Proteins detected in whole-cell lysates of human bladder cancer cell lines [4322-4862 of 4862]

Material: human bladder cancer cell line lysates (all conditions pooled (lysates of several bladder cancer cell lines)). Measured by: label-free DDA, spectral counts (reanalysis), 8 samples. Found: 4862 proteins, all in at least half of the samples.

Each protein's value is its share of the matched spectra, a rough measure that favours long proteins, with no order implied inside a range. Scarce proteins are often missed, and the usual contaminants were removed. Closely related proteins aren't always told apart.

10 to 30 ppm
* AAMDC [Q9H7C9]
* ABHD13 [Q7L211]
* ABL2 [P42684]
* ACTR8 [Q9H981]
* ACY1 [Q03154]
* AGAP3 [Q96P47]
* AGO2 [Q9UKV8]
* AHCYL2 [Q96HN2]
* AKAP11 [Q9UKA4]
* AKAP13 [Q12802]
* AKAP17A [Q02040]
* AKAP9 [Q99996]
* AKT2 [P31751]
* ANGEL1 [Q9UNK9]
* ANGEL2 [Q5VTE6]
* ANKRD17 [O75179]
* ANKRD27 [Q96NW4]
* ANKRD52 [Q8NB46]
* ANKRD54 [Q6NXT1]
* AP4E1 [Q9UPM8]
* APC [P25054]
* ARFRP1 [Q13795]
* ARHGAP42 [A6NI28]
* ARHGEF11 [O15085]
* ARHGEF18 [Q6ZSZ5]
* ASAP2 [O43150]
* ASF1A [Q9Y294]
* ATG2B [Q96BY7]
* ATRN [O75882]
* BACC1 [Q8IXM2]
* BCL7A [Q4VC05]
* BIN3 [Q9NQY0]
* BIRC2 [Q13490]
* BLTP3A [Q6BDS2]
* BLTP3B [A0JNW5]
* BNIP2 [Q12982]
* BOLA3 [Q53S33]
* BRCA2 [P51587]
* BRD7 [Q9NPI1]
* BRD9 [Q9H8M2]
* BUD13 [Q9BRD0]
* C18orf32 [Q8TCD1]
* C19orf25 [Q9UFG5]
* CA13 [Q8N1Q1]
* CACTIN [Q8WUQ7]
* CADM4 [Q8NFZ8]
* CAMSAP1 [Q5T5Y3]
* CASP6 [P55212]
* CBFA2T2 [O43439]
* CBR4 [Q8N4T8]
* CBX4 [O00257]
* CCDC85C [A6NKD9]
* CCPG1 [Q9ULG6]
* CD99 [P14209]
* CDC7 [O00311]
* CDKN2AIP [Q9NXV6]
* CENPE [Q02224]
* CENPM [Q9NSP4]
* CEP170B [Q9Y4F5]
* CEP41 [Q9BYV8]
* CFDP1 [Q9UEE9]
* CGNL1 [Q0VF96]
* CHD3 [Q12873]
* CHMP7 [Q8WUX9]
* CHST14 [Q8NCH0]
* CLCN6 [P51797]
* CLSPN [Q9HAW4]
* CLTA [P09496]
* CMIP [Q8IY22]
* CMTM7 [Q96FZ5]
* CNPY2 [Q9Y2B0]
* COBLL1 [Q53SF7]
* COG3 [Q96JB2]
* COG6 [Q9Y2V7]
* COMMD1 [Q8N668]
* COMMD10 [Q9Y6G5]
* COQ10B [Q9H8M1]
* CORO1A [P31146]
* CPVL [Q9H3G5]
* CRACR2A [Q9BSW2]
* CRLF3 [Q8IUI8]
* CROT [Q9UKG9]
* CRTC2 [Q53ET0]
* CTDSPL2 [Q05D32]
* CWC25 [Q9NXE8]
* CXXC1 [Q9P0U4]
* DCP1B [Q8IZD4]
* DCUN1D5 [Q9BTE7]
* DDHD2 [O94830]
* DDX11 [Q96FC9]
* DENND4A [Q7Z401]
* DHX57 [Q6P158]
* DIPK1A [Q5T7M9]
* DMXL1 [Q9Y485]
* DNAJB2 [P25686]
* DNAJC16 [Q9Y2G8]
* DOCK2 [Q92608]
* DPCD [Q9BVM2]
* DPP7 [Q9UHL4]
* DTD2 [Q96FN9]
* DTNB [O60941]
* DUS2 [Q9NX74]
* DVL1 [O14640]
* DYNC2LI1 [Q8TCX1]
* DYNLT3 [P51808]
* EHBP1 [Q8NDI1]
* ELOA [Q14241]
* EML1 [O00423]
* ENDOD1 [O94919]
* ENOSF1 [Q7L5Y1]
* EP300 [Q09472]
* ERI3 [O43414]
* ERRFI1 [Q9UJM3]
* EXOG [Q9Y2C4]
* FADD [Q13158]
* FAM120B [Q96EK7]
* FAM133A [Q8N9E0]
* FAM169A [Q9Y6X4]
* FAM186A [A6NE01]
* FAM98C [Q17RN3]
* FAT4 [Q6V0I7]
* FBXO30 [Q8TB52]
* FBXO44 [Q9H4M3]
* FEM1B [Q9UK73]
* FHIP2A [Q5W0V3]
* FIGNL1 [Q6PIW4]
* FKRP [Q9H9S5]
* FLCN [Q8NFG4]
* FLYWCH2 [Q96CP2]
* FMNL3 [Q8IVF7]
* FOXP1 [Q9H334]
* FOXRED2 [Q8IWF2]
* FPGT [O14772]
* FRMD8 [Q9BZ67]
* FSTL1 [Q12841]
* GALNS [P34059]
* GALNT10 [Q86SR1]
* GALNT14 [Q96FL9]
* GATD1 [Q8NB37]
* GCFC2 [P16383]
* GCLC [P48506]
* GIT2 [Q14161]
* GLA [P06280]
* GRPEL2 [Q8TAA5]
* GSPT2 [Q8IYD1]
* GSTCD [Q8NEC7]
* GSTZ1 [O43708]
* GTF2H1 [P32780]
* HDAC3 [O15379]
* HDAC6 [Q9UBN7]
* HEATR6 [Q6AI08]
* HEBP2 [Q9Y5Z4]
* HECTD3 [Q5T447]
* HECTD4 [Q9Y4D8]
* HLA-H [P01893]
* HPS3 [Q969F9]
* IFT122 [Q9HBG6]
* IFT27 [Q9BW83]
* IFT56 [A0AVF1]
* IFT74 [Q96LB3]
* IMP4 [Q96G21]
* INTS5 [Q6P9B9]
* INTS8 [Q75QN2]
* IREB2 [P48200]
* ISY1 [Q9ULR0]
* ITPK1 [Q13572]
* KAT2A [Q92830]
* KIF13A [Q9H1H9]
* KIF16B [Q96L93]
* KIF1B [O60333]
* KLHDC10 [Q6PID8]
* KLHDC3 [Q9BQ90]
* KLHDC4 [Q8TBB5]
* KMT2A [Q03164]
* KNSTRN [Q9Y448]
* LCMT1 [Q9UIC8]
* LHFPL2 [Q6ZUX7]
* LRRC14 [Q15048]
* LRRC41 [Q15345]
* LRRC42 [Q9Y546]
* LSM14A [Q8ND56]
* LYPLA2 [O95372]
* LZTFL1 [Q9NQ48]
* MACO1 [Q8N5G2]
* MAEA [Q7L5Y9]
* MAFF [Q9ULX9]
* MAP2K7 [O14733]
* MAPKAPK3 [Q16644]
* MAPT [P10636]
* MARF1 [Q9Y4F3]
* MAU2 [Q9Y6X3]
* MBD3 [O95983]
* MBOAT2 [Q6ZWT7]
* MCUB [Q9NWR8]
* MED16 [Q9Y2X0]
* MFGE8 [Q08431]
* MLKL [Q8NB16]
* MRPL55 [Q7Z7F7]
* MRTFB [Q9ULH7]
* MTCL2 [O94964]
* MTMR2 [Q13614]
* MYD88 [Q99836]
* MYL6B [P14649]
* MYLK [Q15746]
* NAA30 [Q147X3]
* NAGLU [P54802]
* NCAPH2 [Q6IBW4]
* NCOA7 [Q8NI08]
* NCOR2 [Q9Y618]
* NCS1 [P62166]
* NDST1 [P52848]
* NDUFAF5 [Q5TEU4]
* NDUFS8 [O00217]
* NECAP1 [Q8NC96]
* NEIL2 [Q969S2]
* NEK6 [Q9HC98]
* NEMP1 [O14524]
* NFATC2IP [Q8NCF5]
* NFYA [P23511]
* NME3 [Q13232]
* NR2C2 [P49116]
* NSRP1 [Q9H0G5]
* NTHL1 [P78549]
* NUB1 [Q9Y5A7]
* NUDT3 [O95989]
* NUMBL [Q9Y6R0]
* NUTF2 [P61970]
* OBI1 [Q5W0B1]
* OCEL1 [Q9H607]
* OSBPL11 [Q9BXB4]
* OSMR [Q99650]
* OXNAD1 [Q96HP4]
* PAM16 [Q9Y3D7]
* PAXX [Q9BUH6]
* PCIF1 [Q9H4Z3]
* PDK1 [Q15118]
* PDLIM2 [Q96JY6]
* PEX6 [Q13608]
* PGS1 [Q32NB8]
* PHACTR2 [O75167]
* PHF23 [Q9BUL5]
* PHKB [Q93100]
* PIGG [Q5H8A4]
* PIK3C3 [Q8NEB9]
* PIK3CA [P42336]
* PIK3R2 [O00459]
* PIP4K2A [P48426]
* PIP4K2B [P78356]
* PLD1 [Q13393]
* PLEKHM2 [Q8IWE5]
* PLSCR1 [O15162]
* PLSCR3 [Q9NRY6]
* PMM1 [Q92871]
* PNISR [Q8TF01]
* PNPLA2 [Q96AD5]
* POC1A [Q8NBT0]
* POLG2 [Q9UHN1]
* POLR3F [Q9H1D9]
* POLR3G [O15318]
* PPP1R2 [P41236]
* PPP1R21 [Q6ZMI0]
* PPP2R3A [Q06190]
* PPP6R2 [O75170]
* PREPL [Q4J6C6]
* PRPF38A [Q8NAV1]
* PRR3 [P79522]
* PSMG3 [Q9BT73]
* PTGR2 [Q8N8N7]
* PUS3 [Q9BZE2]
* PUS7L [Q9H0K6]
* PYROXD1 [Q8WU10]
* QPRT [Q15274]
* RABAC1 [Q9UI14]
* RABEP1 [Q15276]
* RALBP1 [Q15311]
* RAP2A [P10114]
* RASA2 [Q15283]
* RBCK1 [Q9BYM8]
* RBMS2 [Q15434]
* RECQL4 [O94761]
* REEP6 [Q96HR9]
* RELL1 [Q8IUW5]
* REPIN1 [Q9BWE0]
* RFX1 [P22670]
* RIOK2 [Q9BVS4]
* RMC1 [Q96DM3]
* RNF113A [O15541]
* RNF25 [Q96BH1]
* RPAP2 [Q8IXW5]
* RPRD1A [Q96P16]
* RTEL1 [Q9NZ71]
* RUFY2 [Q8WXA3]
* RXRB [P28702]
* SCAP [Q12770]
* SEC14L2 [O76054]
* SELENOH [Q8IZQ5]
* SEPSECS [Q9HD40]
* SETD3 [Q86TU7]
* SGSH [P51688]
* SHCBP1 [Q8NEM2]
* SIL1 [Q9H173]
* SLC12A7 [Q9Y666]
* SLC26A2 [P50443]
* SLC35G2 [Q8TBE7]
* SLC39A10 [Q9ULF5]
* SMAD1 [Q15797]
* SMG6 [Q86US8]
* SMG8 [Q8ND04]
* SMIM26 [A0A096LP01]
* SNRNP27 [Q8WVK2]
* SNTB1 [Q13884]
* SNUPN [O95149]
* SNX30 [Q5VWJ9]
* SP100 [P23497]
* SPAST [Q9UBP0]
* SPEN [Q96T58]
* SPRY4 [Q9C004]
* SRR [Q9GZT4]
* STK39 [Q9UEW8]
* SYTL4 [Q96C24]
* SZRD1 [Q7Z422]
* TACC3 [Q9Y6A5]
* TASOR2 [Q5VWN6]
* TBC1D20 [Q96BZ9]
* TGS1 [Q96RS0]
* THAP12 [O43422]
* THNSL1 [Q8IYQ7]
* TIMM23 [O14925]
* TLCD3A [Q8TBR7]
* TLK2 [Q86UE8]
* TMEM131 [Q92545]
* TMEM161A [Q9NX61]
* TMEM40 [Q8WWA1]
* TMEM63B [Q5T3F8]
* TMEM9 [Q9P0T7]
* TMT1B [Q6UX53]
* TNFRSF10A [O00220]
* TNIP1 [Q15025]
* TNRC6A [Q8NDV7]
* TOM1L2 [Q6ZVM7]
* TOP2B [Q02880]
* TP53I11 [O14683]
* TP53RK [Q96S44]
* TPBG [Q13641]
* TRAF6 [Q9Y4K3]
* TRAPPC11 [Q7Z392]
* TRAPPC9 [Q96Q05]
* TRIM11 [Q96F44]
* TRIM14 [Q14142]
* TRIM32 [Q13049]
* TRMT13 [Q9NUP7]
* TTC28 [Q96AY4]
* TTC41P [Q6P2S7]
* TTYH3 [Q9C0H2]
* TXNL4A [P83876]
* UBE2Q1 [Q7Z7E8]
* UBR3 [Q6ZT12]
* UBTD1 [Q9HAC8]
* UCHL3 [P15374]
* UEVLD [Q8IX04]
* UNC13B [O14795]
* UNG [P13051]
* UNK [Q9C0B0]
* VAMP5 [O95183]
* VPS11 [Q9H270]
* VPS13D [Q5THJ4]
* WDR35 [Q9P2L0]
* WDR47 [O94967]
* WDR62 [O43379]
* WIPI2 [Q9Y4P8]
* WNT5A [P41221]
* XIRP2 [A4UGR9]
* XYLB [O75191]
* YAP1 [P46937]
* YRDC [Q86U90]
* YY1 [P25490]
* ZC3H7B [Q9UGR2]
* ZC3HC1 [Q86WB0]
* ZCRB1 [Q8TBF4]
* ZDHHC18 [Q9NUE0]
* ZFAND6 [Q6FIF0]
* ZMYM3 [Q14202]
* ZNF579 [Q8NAF0]
* ZNF629 [Q9UEG4]
* ZNF646 [O15015]
* ZNG1E [Q5RIA9]
* ZSWIM8 [A7E2V4]
* ZZEF1 [O43149]

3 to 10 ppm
* ACAD10 [Q6JQN1]
* ADCY9 [O60503]
* ADD3 [Q9UEY8]
* ANAPC10 [Q9UM13]
* ANK3 [Q12955]
* ANKRD36 [A6QL64]
* ARHGAP18 [Q8N392]
* ARK2N [Q96B23]
* ATF2 [P15336]
* ATP7A [Q04656]
* ATP9B [O43861]
* BARD1 [Q99728]
* BBX [Q8WY36]
* BCL2L13 [Q9BXK5]
* BRIP1 [Q9BX63]
* BROX [Q5VW32]
* BRPF1 [P55201]
* C15orf40 [Q8WUR7]
* CAMSAP2 [Q08AD1]
* CCDC168 [Q8NDH2]
* CCNY [Q8ND76]
* CDC34 [P49427]
* CEP250 [Q9BV73]
* CEP290 [O15078]
* CHD1 [O14646]
* CHD6 [Q8TD26]
* CINP [Q9BW66]
* CLCN3 [P51790]
* CMC2 [Q9NRP2]
* COX5A [P20674]
* CRYBG2 [Q8N1P7]
* DCAF6 [Q58WW2]
* DGKH [Q86XP1]
* DGLUCY [Q7Z3D6]
* DMAP1 [Q9NPF5]
* DNAH14 [Q0VDD8]
* DNAH3 [Q8TD57]
* DNAJC17 [Q9NVM6]
* DOCK9 [Q9BZ29]
* DPP8 [Q6V1X1]
* DYRK1A [Q13627]
* E2F3 [O00716]
* ENOPH1 [Q9UHY7]
* ERCC3 [P19447]
* EYA3 [Q99504]
* FAT2 [Q9NYQ8]
* FBXO41 [Q8TF61]
* FBXO7 [Q9Y3I1]
* FBXW11 [Q9UKB1]
* GEMIN2 [O14893]
* GLMP [Q8WWB7]
* GMCL2 [Q8NEA9]
* GNPDA2 [Q8TDQ7]
* GPR179 [Q6PRD1]
* GXYLT1 [Q4G148]
* HEATR5A [Q86XA9]
* HINT2 [Q9BX68]
* HSCB [Q8IWL3]
* IFIH1 [Q9BYX4]
* IFT81 [Q8WYA0]
* IRS2 [Q9Y4H2]
* ITPKA [P23677]
* JMJD1C [Q15652]
* KAT2B [Q92831]
* KAT8 [Q9H7Z6]
* KDM5C [P41229]
* KIAA1217 [Q5T5P2]
* KIF20B [Q96Q89]
* KNL1 [Q8NG31]
* LAMB2 [P55268]
* LIMK1 [P53667]
* LLGL2 [Q6P1M3]
* LPIN3 [Q9BQK8]
* LRRFIP2 [Q9Y608]
* MAGI1 [Q96QZ7]
* MAX [P61244]
* MCM10 [Q7L590]
* MPV17 [P39210]
* NAGPA [Q9UK23]
* NAV3 [Q8IVL0]
* NDUFB1 [O75438]
* NEB [P20929]
* NEK1 [Q96PY6]
* NME4 [O00746]
* NOL8 [Q76FK4]
* OTUD4 [Q01804]
* PDCL [Q13371]
* PDZD8 [Q8NEN9]
* PFKFB3 [Q16875]
* PHIP [Q8WWQ0]
* PHKG2 [P15735]
* POT1 [Q9NUX5]
* PPP1R9A [Q9ULJ8]
* PPP2R5A [Q15172]
* PRKD1 [Q15139]
* RAB29 [O14966]
* RABL2A [Q9UBK7]
* RBM5 [P52756]
* RBPJ [Q06330]
* REV3L [O60673]
* RFX5 [P48382]
* RFX7 [Q2KHR2]
* RICTOR [Q6R327]
* RIMS1 [Q86UR5]
* RP1L1 [Q8IWN7]
* SARAF [Q96BY9]
* SETBP1 [Q9Y6X0]
* SETD1A [O15047]
* SETD2 [Q9BYW2]
* SGO2 [Q562F6]
* SH3D19 [Q5HYK7]
* SLC12A9 [Q9BXP2]
* SLC39A1 [Q9NY26]
* SLC39A11 [Q8N1S5]
* SLC7A11 [Q9UPY5]
* SMAP1 [Q8IYB5]
* SMTNL1 [A8MU46]
* SP3 [Q02447]
* SRI [P30626]
* STK31 [Q9BXU1]
* SUPT4H1 [P63272]
* SYNJ1 [O43426]
* TARBP2 [Q15633]
* TBC1D10A [Q9BXI6]
* TCF20 [Q9UGU0]
* TIMM10 [P62072]
* TMCC3 [Q9ULS5]
* TMEM177 [Q53S58]
* TMEM192 [Q8IY95]
* TMEM237 [Q96Q45]
* TMLHE [Q9NVH6]
* TNKS [O95271]
* TONSL [Q96HA7]
* TRAFD1 [O14545]
* TRMT2B [Q96GJ1]
* TSPOAP1 [O95153]
* TTC13 [Q8NBP0]
* UBE3B [Q7Z3V4]
* UBP1 [Q9NZI7]
* USF1 [P22415]
* VPS41 [P49754]
* WDR45B [Q5MNZ6]
* WWOX [Q9NZC7]
* WWP2 [O00308]
* XPC [Q01831]
* YIPF1 [Q9Y548]
* ZFP36L1 [Q07352]
* ZNF24 [P17028]
* ZNF532 [Q9HCE3]
* ZNF839 [A8K0R7]
* ZNFX1 [Q9P2E3]
* ZNHIT2 [Q9UHR6]
* ZSCAN10 [Q96SZ4]